## Serine/threonine-protein kinase greatwall (MASTL) in Homo sapiens (entries 1 to 161 of 323)

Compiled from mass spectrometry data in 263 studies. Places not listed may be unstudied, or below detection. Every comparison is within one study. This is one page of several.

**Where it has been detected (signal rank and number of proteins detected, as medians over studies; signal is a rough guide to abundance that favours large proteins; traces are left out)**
- SK-MEL-239 cells; rank 1100 of 4700 (1 study)
- LM2 cells; rank 1900 of 7400 (1 study)
- embryoid bodies; rank 1900 of 7200 (1 study)
- ovarian clear cell carcinoma cells; rank 2000 of 6100 (1 study)
- hCMEC/D3 cells; rank 1600 of 3200 (1 study)
- OCI-Ly1 cells; rank 2600 of 7900 (1 study)
- 1321N1 cells; rank 3100 of 11000 (1 study)
- BE(2)-C cells; rank 2300 of 5400 (2 studies, 710 to 3800)
- trophectoderm-like cells; rank 3000 of 8600 (1 study)
- HLE-B3 cells; rank 2300 of 4600 (1 study)
- NCI-H929 cells; rank 3100 of 8500 (1 study)
- T-ALL cells; rank 3000 of 7500 (1 study)
- BLM cells; rank 3000 of 7700 (1 study)
- K029A cells; rank 2800 of 6600 (1 study)
- MelJuSo cells; rank 2900 of 6700 (1 study)
- MM.1S cells; rank 3100 of 7600 (2 studies, 2900 to 3200)
- MEL202 R625G-DEG cells; rank 3200 of 7900 (1 study)
- NCI-H2030 cells; rank 3200 of 7900 (1 study)
- RKO cells; rank 2800 of 5900 (5 studies, 2400 to 4600)
- VL-17A cells; rank 2900 of 6100 (1 study)
- cancer cell lines; rank 3000 of 6900 (2 studies, 2900 to 3200)
- NB1 cells; rank 3400 of 8300 (2 studies, 1600 to 5100)
- D283 Med cells; rank 3700 of 9600 (1 study)
- fibroblasts (Homo sapiens with Murine respirovirus); rank 3200 of 7300 (1 study)
- RC-K8 cells; rank 3400 of 7800 (1 study)
- A673 cells; rank 3100 of 6300 (1 study)
- Caco-2 cells; rank 3300 of 7100 (2 studies, 1700 to 4800)
- NALM-6 cells; rank 3500 of 8100 (1 study)
- QBI-293 cells; rank 3300 of 7000 (1 study)
- SK-MEL-147 cells; rank 3500 of 8000 (1 study)
- U2OS cells; rank 3400 of 7500 (8 studies, middle half 3100 to 4300)
- KBM-7 cells; rank 3500 of 7500 (1 study)
- BeWo b30 cells; rank 2500 of 4000 (1 study)
- SEM cells; rank 3800 of 8100 (1 study)
- SW1990 cells; rank 3500 of 7000 (1 study)
- AC16 cells; rank 3400 of 6500 (2 studies, 3000 to 3700)
- Ramos cells; rank 3400 of 6600 (1 study)
- 22Rv1 cells; rank 3600 of 7300 (1 study)
- prostate cancer cells; rank 4100 of 9600 (1 study)
- SK-MEL-2 cells; rank 3800 of 8000 (1 study)
- A549 cells (Homo sapiens with Simian adenovirus Y25 with Severe acute respiratory syndrome coronavirus 2); rank 3400 of 6400 (1 study)
- K562 cells; rank 3700 of 7600 (8 studies, middle half 3300 to 4500)
- HMC3 cells; rank 3900 of 8200 (1 study)
- HFFF-TERT fibroblasts (Homo sapiens with Vaccinia virus); rank 3600 of 6900 (2 studies, 3500 to 3600)
- induced pluripotent stem cells; rank 3800 of 7800 (11 studies, middle half 2700 to 4400)
- renal proximal tubular epithelial cells (Homo sapiens with BK polyomavirus); rank 3800 of 7500 (1 study)
- Flp-In T-REx 293 cells; rank 4000 of 8300 (1 study)
- SUM159PT cells; rank 3600 of 6800 (2 studies, 3100 to 4100)
- HT-29 cells; rank 3600 of 6800 (1 study)
- 1BR3-hTERT cells; rank 3800 of 7400 (1 study)
- foreskin fibroblasts; rank 3800 of 7200 (1 study)
- BT-20 cells; rank 4000 of 8100 (1 study)
- HCT116 cells; rank 4500 of 9900 (2 studies, 3600 to 5400)
- HFFF-TERT fibroblasts; rank 3800 of 6900 (2 studies, 3700 to 3800)
- HAP1 cells; rank 3800 of 7100 (8 studies, middle half 3300 to 4400)
- HEK293 cells; rank 4000 of 7700 (11 studies, middle half 3600 to 4700)
- NT2-D1 cells; rank 3200 of 4800 (1 study)
- MDA-MB-231 cells; rank 3600 of 6400 (13 studies, middle half 3500 to 3900)
- HEK293T cells; rank 3900 of 7400 (13 studies, middle half 3100 to 4600)
- germinal vesicle oocytes; rank 3600 of 6000 (1 study)
- HFFF2 cells (Homo sapiens with Human betaherpesvirus 5); rank 3800 of 6800 (1 study)
- HaCaT cells (Homo sapiens with Human alphaherpesvirus 1); rank 3500 of 5800 (1 study)
- JJN-3 cells; rank 4300 of 8400 (1 study)
- MDA-MB-231-LM2 cells; rank 3500 of 5600 (1 study)
- PANC-1 cells; rank 4200 of 7800 (1 study)
- A2780 cells; rank 4100 of 7600 (2 studies, 3800 to 4400)
- Jurkat cells; rank 4100 of 7500 (7 studies, 3300 to 5900)
- renal proximal tubular epithelial cells; rank 4100 of 7500 (1 study)
- COR-L24 cells; rank 4400 of 8500 (1 study)
- urothelial cells (Homo sapiens with BK polyomavirus); rank 4100 of 7500 (1 study)
- THP-1 cells; rank 4000 of 7100 (1 study)
- MFM223 and MDA-MB-231 cells; rank 4000 of 6900 (1 study)
- KYSE-270 cells; rank 4400 of 8300 (1 study)
- TIG-3 cells; rank 4000 of 6700 (1 study)
- fibroblasts; rank 4200 of 7500 (2 studies, 3300 to 5100)
- EGI-1 cells; rank 3700 of 5800 (1 study)
- HUVEC-CS cells; rank 3800 of 5900 (1 study)
- NCI-H1975 cells; rank 4400 of 7900 (1 study)
- MD55A3 cells; rank 4300 of 7700 (1 study)
- stem cell-derived cerebral organoids; rank 3700 of 5600 (1 study)
- SK-N-BE(2) cells; rank 4300 of 7600 (1 study)
- MDA-MB-468 cells; rank 4700 of 8800 (2 studies, 4600 to 4700)
- urothelial cells; rank 4300 of 7500 (1 study)
- HT-1080 cells; rank 4700 of 8900 (1 study)
- embryonic stem cells; rank 4500 of 8100 (4 studies, 4100 to 5900)
- A549 cells; rank 4100 of 6500 (11 studies, middle half 3000 to 4400)
- Huh7 cells; rank 5000 of 9800 (3 studies, 4800 to 5700)
- A431 cells; rank 4500 of 7900 (1 study)
- LPS141 cells; rank 4600 of 8200 (1 study)
- placenta barrier model; rank 4400 of 7200 (1 study)
- SK-N-BE(2) cells (Homo sapiens with Human alphaherpesvirus 3); rank 3900 of 5600 (1 study)
- KM12SM cells; rank 4300 of 6700 (1 study)
- OPM-2 cells; rank 4700 of 8100 (1 study)
- SK-MEL-28 cells; rank 5500 of 11000 (1 study)
- LS180 cells; rank 5500 of 11000 (1 study)
- OVCAR-8 cells; rank 4300 of 6600 (1 study)
- SH-SY5Y cells; rank 4600 of 7500 (7 studies, 2700 to 5800)
- Calu-3 cells (Homo sapiens with Severe acute respiratory syndrome coronavirus 2); rank 4600 of 7400 (2 studies, 4500 to 4600)
- MCF-7 cells; rank 4600 of 7400 (9 studies, middle half 4500 to 4900)
- HepG2 cells; rank 4200 of 6200 (2 studies, 3200 to 5200)
- SNU-C5 cells (Homo sapiens with Escherichia coli); rank 5100 of 9100 (1 study)
- LNCaP AI cells; rank 4400 of 6700 (1 study)
- A549-hACE2 cells (Homo sapiens with Severe acute respiratory syndrome coronavirus 2); rank 4400 of 6700 (1 study)
- HaCaT cells; rank 4800 of 7700 (2 studies, 3600 to 5900)
- SaOS-2 cells; rank 4500 of 7000 (1 study)
- LS1034 cells; rank 4800 of 7900 (1 study)
- lymphoma cell lines; rank 5200 of 9100 (1 study)
- MIA PaCa-2 cells; rank 4300 of 6100 (3 studies, 1200 to 5300)
- cancer-associated fibroblasts; rank 4400 of 6400 (1 study)
- OECM-1 cells; rank 4500 of 6700 (1 study)
- GP2d cells; rank 4300 of 6200 (1 study)
- SNU-C5 cells; rank 4900 of 8000 (1 study)
- fibroblasts (Homo sapiens with Human betaherpesvirus 5); rank 4600 of 6900 (1 study)
- Flp-In 293 cells; rank 4900 of 7700 (1 study)
- HEK293 Flp-In cells; rank 5100 of 8400 (1 study)
- Caco-2 cells (Homo sapiens with Severe acute respiratory syndrome coronavirus 2); rank 4800 of 7400 (1 study)
- A549-hACE2 cells; rank 4600 of 6700 (1 study)
- DLD-1 cells; rank 5300 of 8900 (3 studies, 4300 to 5600)
- LP-1 cells; rank 5100 of 8100 (1 study)
- MCF7 and T47D cells; rank 4900 of 7400 (1 study)
- MEG-01 cells; rank 4900 of 7400 (1 study)
- A375 cells; rank 5300 of 8500 (2 studies, 5100 to 5500)
- Calu-3 cells; rank 4900 of 7400 (1 study)
- OV81.2 cells; rank 4900 of 7200 (1 study)
- SU.86.86 cells; rank 5300 of 7900 (1 study)
- mesenchymal stem cells; rank 5200 of 7500 (1 study)
- cultured cancer cells; rank 5500 of 8300 (1 study)
- iPSC-derived cardiomyocytes; rank 7000 of 11000 (1 study)

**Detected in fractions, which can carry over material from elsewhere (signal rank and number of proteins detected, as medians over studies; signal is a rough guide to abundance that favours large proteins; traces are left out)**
- brain microvascular endothelial cells, extracellular vesicles (Homo sapiens with Escherichia coli); rank 300 of 1200 (1 study)
- naive pluripotent stem cells, chromatin; rank 1600 of 5600 (1 study)

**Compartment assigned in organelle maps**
- cytosol; U2OS cells, Flp-In 293 cells, HEK293 cells, SGBS preadipocytes, CFBE41o- cells
- nucleosol; HCC827 cells, MCF7 cells, NCI-H322 cells
- nucleus; NCI-H1568 cells, NCI-H1975 cells, NCI-H2009 cells

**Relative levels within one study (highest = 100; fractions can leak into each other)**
- HCC70 cells 100, HCC1569 cells 80, HCC1937 cells 61, BT-549 cells 54, down to SK-BR-3 cells 29
- BT-20 cells 100, HCC38 cells 99, HCC1143 cells 97, SUM149PT cells 83, down to T47D cells 37
- HCC2157 cells 100, HCC1937 cells 70, MDA-MB-453 cells 64, MDA-MB-468 cells 64, down to SUM185PE cells 44
- embryoid bodies 100, induced pluripotent stem cells 99, foreskin fibroblasts 45
- induced pluripotent stem cells 100, RKO cells 74, HT-29 cells 49
- embryonic stem cells 100, embryoid bodies 78, foreskin fibroblasts 57
- embryonic stem cells 100, embryoid bodies 68, foreskin fibroblasts 50
- COR-L24 cells 100, KYSE-270 cells 91, SU.86.86 cells 44, TT cells 5
- BLM cells 100, NCI-H2030 cells 95, SK-MEL-147 cells 76, SK-MEL-2 cells 67, down to Jurkat cells 35
- fractions of neural stem cells: cytosol 100, whole 78, nucleus 30
- fractions of HEK293T cells: whole 100, microsomes 70, REEP5-positive ER membrane vesicles 41

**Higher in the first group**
- IFN-beta deltaS13 10x vs mock, in human A549 lung epithelial cells carrying an ISG15-promoter Renilla reporter (AIR cells): 2.6× (n=3)
- EBV infection (2 days) vs uninfected, in primary B cells isolated from human peripheral blood and cultured: 1.5× (n=3)
- EBV infection (4 days) vs uninfected, in primary B cells isolated from human peripheral blood and cultured: 7.6× (n=3)
- EBV infection (7 days) vs uninfected, in primary B cells isolated from human peripheral blood and cultured: 6.3× (n=3)
- EBV infection (14 days) vs uninfected, in primary B cells isolated from human peripheral blood and cultured: 4.8× (n=3)
- EBV infection (28 days) vs uninfected, in primary B cells isolated from human peripheral blood and cultured: 4× (n=3)
- ancestral SARS-CoV-2 (3 days) vs UV-inactivated ancestral virus, in human Calu-3 lung adenocarcinoma cells: 1.5× (n=3)
- ancestral SARS-CoV-2 (3 days) vs not infected, in human Calu-3 lung adenocarcinoma cells: 1.4× (n=3)
- alpha variant SARS-CoV-2 (3 days) vs not infected, in human Calu-3 lung adenocarcinoma cells: 1.4× (n=3)
- IFNα2a vs untreated, in USP18 knockout, in human HAP1 cells: quantified only in KO + IFN (n=3)
- BRG1 knockout after 8 months vs early time point, in human HCT116 colorectal cancer cells: 1.4× (n=2)
- COX6B1 knockout vs wild type, in human HEK293 cells: 1.7× (n=3)
- ATP5F1B knockout vs wild type, in human HEK293 cells: 1.6× (n=3)
- MLN4924 (2 µM, 24 h) vs DMSO, in human HEK293T cells: 1.5× (n=3)
- MLN4924 vs DMSO in complete medium, in human HEK293T cells: 1.6× (n=4)
- HCMV infection (48 h) vs mock, in wild-type cells, in human HFF-1 foreskin fibroblasts: 5.4× (n=4)
- HCMV infection (72 h) vs mock, in ZAP knockout cells, in human HFF-1 foreskin fibroblasts: quantified only in KO HCMV 72h (n=4)